**Argininosuccinate synthase (argG), Pseudomonas entomophila**

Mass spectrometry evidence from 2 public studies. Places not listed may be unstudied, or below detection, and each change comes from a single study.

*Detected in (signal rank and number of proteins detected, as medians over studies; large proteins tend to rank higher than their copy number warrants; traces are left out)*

* cultured cells — rank 260 of 3200 (1 study)
* gut (Drosophila melanogaster with Pseudomonas entomophila) — rank 470 of 4900 (1 study)

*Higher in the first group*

* P. entomophila infection (16 h) vs uninfected [dissected guts of adult female Drosophila melanogaster]: 2x (n=5)